**At5g39570 – Uncharacterized protein At5g39570, Arabidopsis thaliana**

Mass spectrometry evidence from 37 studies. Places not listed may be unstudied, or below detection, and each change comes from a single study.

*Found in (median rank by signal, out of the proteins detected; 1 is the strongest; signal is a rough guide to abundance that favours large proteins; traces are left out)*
- leaf epidermis (Arabidopsis thaliana with Fusarium graminearum) [rank 480 of 3600 (1 study)]
- whole plant [rank 740 of 7700 (2 studies, 160 to 1300)]
- leaf [rank 520 of 2300 (10 studies, middle half 370 to 790)]
- leaf epidermis [rank 780 of 3700 (1 study)]
- shoot [rank 820 of 3800 (2 studies, 770 to 870)]
- seedling [rank 850 of 3800 (11 studies, middle half 490 to 1000)]
- leaf trichomes [rank 440 of 940 (1 study)]
- seedling (Arabidopsis thaliana with Actinacidiphila cocklensis) [rank 760 of 2400 (1 study)]
- seedling (Arabidopsis thaliana with Actinacidiphila bryophytorum) [rank 890 of 2400 (1 study)]
- cultured cells [rank 1100 of 2800 (1 study)]
- seed [rank 1700 of 4600 (2 studies, 230 to 3200)]
- mature pollen [rank 2200 of 3700 (1 study)]

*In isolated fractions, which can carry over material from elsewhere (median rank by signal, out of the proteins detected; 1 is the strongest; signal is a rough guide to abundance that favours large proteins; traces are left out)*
- seedling, heat-stable proteome [rank 28 of 650 (1 study)]
- leaf, membranes [rank 140 of 2600 (1 study)]
- germinating seed, heat-stable proteome [rank 96 of 490 (1 study)]
- hypocotyl, cytosol [rank 240 of 2900 (1 study)]
- leaf, ammonium sulfate fraction [rank 280 of 1300 (1 study)]
- cell suspension culture, soluble fraction [rank 970 of 6000 (1 study)]

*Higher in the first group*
- iron deficiency vs control [rosette leaves of hydroponically grown Arabidopsis thaliana Col-0 plants]: 1.5-fold (n=4)
- 48 h vs 26 h after imbibition [seeds of Arabidopsis thaliana Col-0]: 2-fold (n=3)
- 72 h vs 48 h after imbibition [seeds of Arabidopsis thaliana Col-0]: 1.9-fold (n=3)
- bpg2 mutant with heterozygous uS10c deletion vs wild type [3-day-old Arabidopsis thaliana seedlings]: 3.5-fold (n=3)
- nitrogen starvation vs control with nitrogen [Arabidopsis thaliana Col-0 plants]: 1.6-fold (n=4)
- nitrogen starvation vs control with nitrogen, in atg5 knockout [Arabidopsis thaliana plants]: 1.6-fold (n=4)
- nitrogen starvation vs control with nitrogen, in atg7 knockout [Arabidopsis thaliana plants]: 1.9-fold (n=4)

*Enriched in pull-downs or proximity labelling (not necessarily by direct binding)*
- BIN2-YFP-TurboID vs YFP-YFP-TurboID proximity labeling [transgenic Arabidopsis thaliana seedlings expressing TurboID fusions, grown 16 days on 14N or 15N medium]: 2.7-fold (n=2)